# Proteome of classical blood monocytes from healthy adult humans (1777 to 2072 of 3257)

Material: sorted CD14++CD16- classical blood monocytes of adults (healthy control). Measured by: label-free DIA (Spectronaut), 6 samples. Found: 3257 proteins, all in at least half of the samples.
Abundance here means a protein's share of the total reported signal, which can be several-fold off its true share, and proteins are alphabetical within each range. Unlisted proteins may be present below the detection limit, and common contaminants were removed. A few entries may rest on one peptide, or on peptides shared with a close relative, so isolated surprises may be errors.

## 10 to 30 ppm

| symbol | accession |
| --- | --- |
| ABHD11 | Q8NFV4 |
| ACADS | P16219 |
| ACBD3 | Q9H3P7 |
| ACP3 | P15309 |
| ACTR10 | Q9NZ32 |
| ADPGK | Q9BRR6 |
| ALDH6A1 | Q02252 |
| AOAH | P28039 |
| AP1G2 | O75843 |
| AP2S1 | P53680 |
| AP3S1 | Q92572 |
| APAF1 | O14727 |
| AQR | O60306 |
| ARAF | P10398 |
| ARFGAP2 | Q8N6H7 |
| ARGLU1 | Q9NWB6 |
| ARHGAP18 | Q8N392 |
| ARL1 | P40616 |
| ARMC8 | Q8IUR7 |
| ARPC5L | Q9BPX5 |
| ASAH1 | Q13510 |
| ATG7 | O95352 |
| BAG6 | P46379 |
| BAZ1B | Q9UIG0 |
| BICD2 | Q8TD16 |
| BRK1 | Q8WUW1 |
| BUD31 | P41223 |
| CA2 | P00918 |
| CAMK2G | Q13555 |
| CARD9 | Q9H257 |
| CASP8 | Q14790 |
| CCDC12 | Q8WUD4 |
| CCDC47 | Q96A33 |
| CCDC6 | Q16204 |
| CCDC88A | Q3V6T2 |
| CD101 | Q93033 |
| CD2AP | Q9Y5K6 |
| CDKN2AIP | Q9NXV6 |
| CGGBP1 | Q9UFW8 |
| CHID1 | Q9BWS9 |
| CHMP1B | Q7LBR1 |
| CHTOP | Q9Y3Y2 |
| CLC | Q05315 |
| CLCC1 | Q96S66 |
| CLEC12A | Q5QGZ9 |
| CLIP1 | P30622 |
| CLPB | Q9H078 |
| COASY | Q13057 |
| COMMD4 | Q9H0A8 |
| COPS6 | Q7L5N1 |
| COPS8 | Q99627 |
| CPSF2 | Q9P2I0 |
| CR1 | P17927 |
| CRNKL1 | Q9BZJ0 |
| CSNK1A1 | P48729 |
| CSNK2A2 | P19784 |
| CSNK2B | P67870 |
| CSTF3 | Q12996 |
| CTBP2 | P56545 |
| CTDP1 | Q9Y5B0 |
| CTPS1 | P17812 |
| CUTC | Q9NTM9 |
| CYTH1 | Q15438 |
| DCTN4 | Q9UJW0 |
| DDI2 | Q5TDH0 |
| DDX54 | Q8TDD1 |
| DGKA | P23743 |
| DIDO1 | Q9BTC0 |
| DOK1 | Q99704 |
| DPY30 | Q9C005 |
| DRAP1 | Q14919 |
| EEFSEC | P57772 |
| EHBP1L1 | Q8N3D4 |
| EIF1AY/EIF1AX | O14602 |
| EIF2B2 | P49770 |
| EIF2B5 | Q13144 |
| EIF3J | O75822 |
| EIF4A2 | Q14240 |
| EIF4E | P06730 |
| EIPR1 | Q53HC9 |
| ELOC | Q15369 |
| EML2 | O95834 |
| EML3 | Q32P44 |
| ENTPD1 | P49961 |
| EPPK1 | P58107 |
| EXOC3 | O60645 |
| EXOSC4 | Q9NPD3 |
| F11R | Q9Y624 |
| FAH | P16930 |
| FAM107B | Q9H098 |
| FIP1L1 | Q6UN15 |
| FKBP4 | Q02790 |
| FKBP8 | Q14318 |
| FLI1 | Q01543 |
| FNTA | P49354 |
| FRG1 | Q14331 |
| FXR1 | P51114 |
| FYN | P06241 |
| GAK | O14976 |
| GAPVD1 | Q14C86 |
| GFPT1 | Q06210 |
| GLS | O94925 |
| GNPDA1 | P46926 |
| GOLPH3 | Q9H4A6 |
| GON7 | Q9BXV9 |
| GPX4 | P36969 |
| GRK6 | P43250 |
| GRPEL1 | Q9HAV7 |
| GUSB | P08236 |
| H3-3A | P84243 |
| HBA1 | P69905 |
| HGS | O14964 |
| HLA-DPA1 | P20036 |
| HLA-F | P30511 |
| HLA-H | P01893 |
| HMGCL | P35914 |
| HMOX2 | P30519 |
| HPR | P00739 |
| HS1BP3 | Q53T59 |
| HSDL2 | Q6YN16 |
| IARS2 | Q9NSE4 |
| IGBP1 | P78318 |
| IK | Q13123 |
| IKBKB | O14920 |
| IL1RL1 | Q01638 |
| INPPL1 | O15357 |
| IPO7 | O95373 |
| ITPR1 | Q14643 |
| JAK1 | P23458 |
| KDM1A | O60341 |
| KPNA6 | O60684 |
| LAMP2 | P13473 |
| LARP7 | Q4G0J3 |
| LIG3 | P49916 |
| LIMD2 | Q9BT23 |
| LNPK | Q9C0E8 |
| LPXN | O60711 |
| LUC7L3 | O95232 |
| MANBA | O00462 |
| MARK2 | Q7KZI7 |
| MBD2 | Q9UBB5 |
| MCM7 | P33993 |
| MEMO1 | Q9Y316 |
| METAP1 | P53582 |
| MFSD10 | Q14728 |
| MINK1 | Q8N4C8 |
| MOB3A | Q96BX8 |
| MPST | P25325 |
| MRPL49 | Q13405 |
| MRPS24 | Q96EL2 |
| MRRF | Q96E11 |
| MYBBP1A | Q9BQG0 |
| MYO5A | Q9Y4I1 |
| NADK2 | Q4G0N4 |
| NDUFB3 | O43676 |
| NDUFC2 | O95298 |
| NDUFS7 | O75251 |
| NECAP2 | Q9NVZ3 |
| NELFCD | Q8IXH7 |
| NIPBL | Q6KC79 |
| NIT1 | Q86X76 |
| NLRP13 | Q86W25 |
| NOLC1 | Q14978 |
| NOMO3/NOMO1/NOMO2 | P69849 |
| NRBP1 | Q9UHY1 |
| NRF1 | Q16656 |
| NRGN | Q92686 |
| NUCKS1 | Q9H1E3 |
| NUP160 | Q12769 |
| NUP88 | Q99567 |
| NXF1 | Q9UBU9 |
| OAS1 | P00973 |
| OAS2 | P29728 |
| OCIAD1 | Q9NX40 |
| OGT | O15294 |
| ORC6 | Q9Y5N6 |
| OSBPL11 | Q9BXB4 |
| PACS1 | Q6VY07 |
| PAF1 | Q8N7H5 |
| PCYOX1L | Q8NBM8 |
| PDIA5 | Q14554 |
| PDLIM5 | Q96HC4 |
| PEA15 | Q15121 |
| PFAS | O15067 |
| PFDN5 | Q99471 |
| PI4KA | P42356 |
| PIK3AP1 | Q6ZUJ8 |
| PLAA | Q9Y263 |
| PLBD2 | Q8NHP8 |
| PLD4 | Q96BZ4 |
| PLOD3 | O60568 |
| POLD1 | P28340 |
| POLR2H | P52434 |
| PPIL3 | Q9H2H8 |
| PPIP5K2 | O43314 |
| PPM1A | P35813 |
| PPM1F | P49593 |
| PPP1CC | P36873 |
| PRDX4 | Q13162 |
| PREP | P48147 |
| PRKAA1 | Q13131 |
| PRMT5 | O14744 |
| PRPF3 | O43395 |
| PRPF4 | O43172 |
| PRPSAP1 | Q14558 |
| PRRC1 | Q96M27 |
| PSAP | P07602 |
| PSMB6 | P28072 |
| PSMB7 | Q99436 |
| PTPN11 | Q06124 |
| RAB24 | Q969Q5 |
| RAB35 | Q15286 |
| RAB3GAP2 | Q9H2M9 |
| RAB4A | P20338 |
| RAB9A | P51151 |
| RABIF | P47224 |
| RAE1 | P78406 |
| RALA | P11233 |
| RAP1BL | A6NIZ1 |
| RAP1GDS1 | P52306 |
| RASGRP2 | Q7LDG7 |
| RBM17 | Q96I25 |
| RCN1 | Q15293 |
| RCOR1 | Q9UKL0 |
| RNF40 | O75150 |
| RNMT | O43148 |
| RO60 | P10155 |
| RPS4Y2 | Q8TD47 |
| RXRA | P19793 |
| SAE1 | Q9UBE0 |
| SCAF4 | O95104 |
| SCARB2 | Q14108 |
| SEC61A1 | P61619 |
| SELENOF | O60613 |
| SERPINA3 | P01011 |
| SF3B5 | Q9BWJ5 |
| SFXN1 | Q9H9B4 |
| SH3GL1 | Q99961 |
| SIN3A | Q96ST3 |
| SIRT2 | Q8IXJ6 |
| SLC12A9 | Q9BXP2 |
| SLC16A3 | O15427 |
| SLC3A2 | P08195 |
| SLTM | Q9NWH9 |
| SMAD3 | P84022 |
| SMNDC1 | O75940 |
| SNAPIN | O95295 |
| SNRPE | P62304 |
| SNRPF | P62306 |
| SNW1 | Q13573 |
| SNX17 | Q15036 |
| SORL1 | Q92673 |
| SPG21 | Q9NZD8 |
| SRGAP2 | O75044 |
| SSBP1 | Q04837 |
| STON2 | Q8WXE9 |
| STXBP3 | O00186 |
| SWAP70 | Q9UH65 |
| SYMPK | Q92797 |
| SYNGR2 | O43760 |
| TAOK1 | Q7L7X3 |
| TAP2 | Q03519 |
| TBC1D5 | Q92609 |
| TBL1XR1 | Q9BZK7 |
| TFG | Q92734 |
| TGFB1 | P01137 |
| TIMM44 | O43615 |
| TIPRL | O75663 |
| TLE3 | Q04726 |
| TMA16 | Q96EY4 |
| TMED2 | Q15363 |
| TMED4 | Q7Z7H5 |
| TMED5 | Q9Y3A6 |
| TMEM205 | Q6UW68 |
| TRADD | Q15628 |
| TRAP1 | Q12931 |
| TRAPPC3 | O43617 |
| TSN | Q15631 |
| TUBG1 | P23258 |
| UCHL5 | Q9Y5K5 |
| USP44 | Q9H0E7 |
| VDAC2 | P45880 |
| VPS18 | Q9P253 |
| VPS39 | Q96JC1 |
| VPS45 | Q9NRW7 |
| WASH3P/WASH2P | C4AMC7 |
| WDFY1 | Q8IWB7 |
| WDR11 | Q9BZH6 |
| WDR33 | Q9C0J8 |
| WDR91 | A4D1P6 |
| XPOT | O43592 |
| ZC3H11A | O75152 |
| ZEB2 | O60315 |
| ZMPSTE24 | O75844 |
| ZNF185 | O15231 |
| ZNF706 | Q9Y5V0 |